**Gallus gallus SPATA20 (Spermatogenesis associated 20)**

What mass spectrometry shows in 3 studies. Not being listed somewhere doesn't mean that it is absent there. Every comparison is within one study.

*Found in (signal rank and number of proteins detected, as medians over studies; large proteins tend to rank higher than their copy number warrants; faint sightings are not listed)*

- liver | #2400 of 5300 (1 study)
- DT40 cells | #3200 of 6100 (1 study)
- bursa of Fabricius (Gallus gallus with Reticuloendotheliosis virus) | #3200 of 5600 (1 study)